== Homo sapiens Kinesin-like protein KIF1A (KIF1A) (entries 1 to 170 of 340) ==

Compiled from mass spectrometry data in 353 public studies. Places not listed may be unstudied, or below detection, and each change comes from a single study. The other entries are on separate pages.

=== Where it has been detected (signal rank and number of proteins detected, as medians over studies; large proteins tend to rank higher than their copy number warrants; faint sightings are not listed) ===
embryoid bodies [#410 of 7200 (1 study)]
prefrontal cortex [#360 of 5000 (2 studies, 250 to 470)]
COR-L24 cells [#640 of 8500 (1 study)]
premotor cortex [#460 of 3700 (1 study)]
stem cell-derived cerebral organoids [#560 of 5600 (1 study)]
iPSC-derived retinal pigment epithelium [#660 of 7600 (1 study)]
TT cells [#740 of 8100 (1 study)]
CaOV3 cells [#620 of 5000 (1 study)]
WaGa cells (Homo sapiens with Merkel cell polyomavirus) [#570 of 4200 (1 study)]
perirhinal cortex [#660 of 4900 (1 study)]
CA1 region of hippocampus [#700 of 5300 (1 study)]
Ishikawa cells [#790 of 6800 (1 study)]
substantia nigra [#690 of 5000 (2 studies, 650 to 730)]
entorhinal cortex [#680 of 4800 (1 study)]
cancer cell lines [#900 of 7300 (1 study)]
iPSC-derived neural cells [#1000 of 8300 (1 study)]
H9 embryonic stem cells [#750 of 4600 (1 study)]
retinal pigment epithelium [#950 of 7100 (1 study)]
cortical organoids [#810 of 4900 (4 studies, 260 to 1300)]
hippocampal graft (Homo sapiens with Mus musculus) [#1000 of 7600 (1 study)]
HAP1 cells [#1000 of 7100 (11 studies, middle half 730 to 1500)]
MAST109 cells [#1100 of 8700 (1 study)]
CHLA-266 cells [#650 of 2700 (1 study)]
iPSC-derived neuronal cells [#1100 of 7600 (1 study)]
induced neurons [#1100 of 6700 (4 studies, 720 to 1500)]
Calu-3 cells (Homo sapiens with Severe acute respiratory syndrome coronavirus 2) [#1200 of 7400 (4 studies, 400 to 2900)]
Purkinje cells [#830 of 3400 (1 study)]
hepatocyte-like cells [#820 of 3300 (1 study)]
pancreatic neuroendocrine neoplasm [#1200 of 7000 (1 study)]
MKL-1 cells (Homo sapiens with Merkel cell polyomavirus) [#920 of 3900 (1 study)]
iPSC-derived cortical neurons [#1100 of 5500 (2 studies, 350 to 1800)]
temporal cortex [#1100 of 4800 (2 studies, 870 to 1300)]
hippocampus [#1000 of 4100 (4 studies, 470 to 1300)]
SK-N-BE(2) cells (Homo sapiens with Human alphaherpesvirus 3) [#1200 of 5600 (1 study)]
motor cortex [#860 of 3000 (1 study)]
KCNR cells [#1500 of 8700 (1 study)]
induced pluripotent stem cells [#1400 of 7300 (17 studies, middle half 1000 to 1900)]
lens [#470 of 880 (2 studies, 450 to 500)]
SK-N-BE(2) cells [#1200 of 5600 (1 study)]
Mast97 cells [#1600 of 8700 (1 study)]
pancreatic islets [#1300 of 5800 (2 studies, 1000 to 1500)]
PeTa cells [#1000 of 3700 (1 study)]
UMRC-2 cells [#840 of 2400 (1 study)]
cerebral cortex [#1300 of 5500 (5 studies, 820 to 1400)]
LUHMES cells [#1200 of 4700 (2 studies, 990 to 1400)]
brain [#1200 of 4700 (5 studies, 830 to 1700)]
medulloblastoma tumor [#1600 of 8300 (1 study)]
cerebral organoids [#1500 of 6500 (6 studies, 730 to 3300)]
iPSC-derived neurons [#1500 of 6800 (6 studies, 1000 to 2300)]
medulloblastoma [#1700 of 7700 (2 studies, 1600 to 1800)]
NCI-H660 cells [#1900 of 9500 (1 study)]
KYSE-270 cells [#1800 of 8300 (1 study)]
pancreatic duct-like organoids [#1400 of 5200 (2 studies, 800 to 2000)]
middle temporal gyrus [#1100 of 3200 (1 study)]
embryonic stem cells [#1700 of 7200 (5 studies, 380 to 2600)]
sensorimotor cortex [#1200 of 3200 (1 study)]
ChiPS4 cells [#1300 of 3900 (1 study)]
pancreatic β-like cell spheroids [#1000 of 2400 (1 study)]
frontal cortex [#1300 of 3700 (5 studies, 570 to 1700)]
UPMD2 cells [#1200 of 3200 (1 study)]
AsPC-1 cells [#1800 of 6700 (1 study)]
midbrain organoids [#1400 of 4400 (2 studies, 1200 to 1700)]
VCaP cells [#1700 of 6300 (2 studies, 1300 to 2200)]
dentate gyrus [#1500 of 4900 (1 study)]
pluripotent stem cell-derived neurons [#1400 of 4100 (1 study)]
HEK293 Flp-In cells [#2000 of 8400 (1 study)]
dorsolateral prefrontal cortex [#1200 of 2800 (1 study)]
iPSC-derived cardiomyocyte differentiation culture [#1500 of 4400 (1 study)]
parietal cortex [#1400 of 3700 (1 study)]
amygdala [#950 of 1700 (1 study)]
right atrium [#1700 of 5200 (1 study)]
foreskin fibroblasts [#2000 of 7200 (1 study)]
NB1 cells [#2100 of 8300 (2 studies, 470 to 3800)]
A673 cells [#1800 of 5900 (2 studies, 860 to 2800)]
BT-474 cells [#1800 of 5800 (4 studies, 930 to 3000)]
GSC456 glioblastoma stem cells [#2000 of 7000 (1 study)]
MEL202 R625G-DEG cells [#2100 of 7900 (1 study)]
Merkel cell carcinoma xenograft tumor (Homo sapiens with Mus musculus) [#2500 of 11000 (1 study)]
SH-SY5Y cells [#2100 of 7500 (11 studies, middle half 1500 to 3500)]
OVSAHO cells [#1800 of 5000 (1 study)]
Calu-3 cells [#2200 of 7400 (2 studies, 970 to 3400)]
neural progenitor cells [#2100 of 6500 (4 studies, 1500 to 3500)]
cerebellum [#1600 of 3700 (5 studies, 860 to 1900)]
iPSC-derived midbrain dopaminergic neurons [#2100 of 6800 (2 studies, 560 to 3700)]
Flp-In 293 cells [#2300 of 7700 (1 study)]
neuroepithelial stem cells [#1500 of 3200 (1 study)]
SU-DIPGXIII cells [#1400 of 2600 (1 study)]
NIH:OVCAR-3 cells [#1900 of 4900 (1 study)]
temporal artery [#1700 of 4200 (1 study)]
Panc-1 cells [#2200 of 6600 (5 studies, 830 to 4000)]
olfactory bulb [#1500 of 3000 (2 studies, 1100 to 1900)]
white matter [#1600 of 3600 (3 studies, 500 to 1700)]
paraganglioma [#1600 of 3500 (1 study)]
prostate cancer cells [#2800 of 9600 (1 study)]
HEK293 cells [#2300 of 6700 (28 studies, middle half 1300 to 3300)]
T-REx-293 cells [#2400 of 7100 (2 studies, 1900 to 2800)]
IMR-32 cells [#1600 of 3200 (1 study)]
MIA PaCa-2 cells [#2400 of 6800 (5 studies, 1200 to 4400)]
pheochromocytoma cells [#1700 of 3600 (1 study)]
Flp-In T-REx 293 cells [#2600 of 8300 (1 study)]
iPSC-derived endothelial cells [#2400 of 6700 (1 study)]
pluripotent stem cells [#2200 of 5600 (1 study)]
glioblastoma tumor [#1600 of 3100 (1 study)]
Ewing sarcoma cells [#2500 of 7300 (1 study)]
iPSC-derived myoblasts [#2300 of 5700 (1 study)]
SK-N-BE(2)-C cells [#2100 of 4700 (1 study)]
iPSC-derived midbrain progenitor cells [#2500 of 6700 (1 study)]
temporal lobe [#1900 of 3800 (1 study)]
differentiated neural progenitor cells [#2300 of 5900 (1 study)]
BE(2)-C cells [#2200 of 5400 (2 studies, 1800 to 2700)]
cortical neurons [#1400 of 2200 (1 study)]
sperm [#2100 of 4500 (4 studies, 900 to 3800)]
iPSC-derived cardiac cells [#2500 of 6800 (1 study)]
brainstem [#1900 of 4000 (1 study)]
22Rv1 cells [#2400 of 6300 (4 studies, 1200 to 2900)]
HEK293T cells [#2400 of 6300 (27 studies, middle half 2000 to 2700)]
trigeminal ganglion [#1500 of 2300 (1 study)]
QBI-293 cells [#2600 of 7000 (1 study)]
frontal lobe [#1700 of 2900 (1 study)]
iPS cells [#2100 of 4300 (3 studies, 1600 to 3000)]
glioblastoma cells [#2500 of 6400 (3 studies, 1800 to 4900)]
LNCaP cells [#2600 of 6300 (5 studies, 1200 to 4000)]
KURAMOCHI cells [#2300 of 5100 (1 study)]
HFFF-TERT fibroblasts (Homo sapiens with Human betaherpesvirus 5) [#2900 of 7800 (1 study)]
NBL-S cells [#2100 of 3900 (1 study)]
glioma stem cells [#3100 of 8500 (2 studies)]
craniopharyngioma [#2000 of 3600 (1 study)]
LNCaP AI cells [#2800 of 6700 (1 study)]
stem cell-derived cardiomyocyte aggregates [#2200 of 4000 (1 study)]
occipital cortex [#2200 of 3800 (1 study)]
brain organoids (Homo sapiens with Oropouche virus) [#2500 of 5200 (1 study)]
iPSC-derived dopaminergic neurons [#3300 of 8800 (1 study)]
exocrine pancreas [#2700 of 5800 (2 studies, 2300 to 3100)]
differentiated neurons [#2100 of 3200 (1 study)]
NCI-H23 cells [#2700 of 5400 (2 studies, 970 to 4500)]
PC-3 cells [#3000 of 6600 (4 studies, 1800 to 4000)]
hESC-derived organoids [#3200 of 7200 (1 study)]
iPSC-derived astrocytes (Homo sapiens with JC polyomavirus) [#3300 of 7600 (1 study)]
occipital artery [#2400 of 4200 (1 study)]
Expi293F cells [#2200 of 3400 (1 study)]
anterior lens capsule [#2800 of 5500 (1 study)]
tumor [#3000 of 6200 (1 study)]
IGROV1 cells [#2800 of 5200 (1 study)]
cultured cancer cells [#3500 of 8300 (1 study)]
A2780 cells [#3300 of 7300 (3 studies, 1600 to 4800)]
stem cell-derived islets [#2700 of 4700 (1 study)]
diffuse intrinsic pontine glioma cells [#2500 of 4100 (1 study)]
MCF7 cells [#3300 of 6800 (6 studies, 2000 to 5000)]
pancreas [#2900 of 5500 (2 studies, 2900 to 3000)]
K562 cells [#3600 of 8200 (3 studies, 3600 to 5400)]
iPSC-derived cardiomyocytes [#3700 of 8600 (2 studies, 3300 to 4200)]
LGG275 astrocytoma cells [#3000 of 5300 (1 study)]
double-positive cells [#3100 of 5800 (1 study)]
SW480 cells [#3500 of 7400 (6 studies, 1400 to 4100)]
A549-ACE2 cells [#3000 of 5100 (1 study)]
neural stem cells [#3800 of 8400 (2 studies, 2400 to 5200)]
neurons [#3200 of 5800 (1 study)]
germinal vesicle oocytes [#3200 of 6000 (1 study)]
293T cells (Homo sapiens with Severe acute respiratory syndrome coronavirus 2) [#3700 of 7600 (1 study)]
telencephalic organoids [#3300 of 5900 (1 study)]
NT2-D1 cells [#2900 of 4800 (1 study)]
A549-ACE2 cells (Homo sapiens with Severe acute respiratory syndrome coronavirus 2) [#3000 of 5200 (1 study)]
skeletal muscle [#2800 of 4400 (2 studies, 2800 to 2900)]
293T cells [#3700 of 7600 (1 study)]
Caco-2 cells [#3600 of 7100 (2 studies, 3400 to 3800)]
blastocyst [#3300 of 5800 (1 study)]
right atrial appendage [#2700 of 3900 (1 study)]
HCT116 cells [#4500 of 11000 (1 study)]
Caco-2 cells (Homo sapiens with Severe acute respiratory syndrome coronavirus 2) [#3800 of 7400 (1 study)]
ovarian tumor [#4000 of 8100 (2 studies, 2800 to 5300)]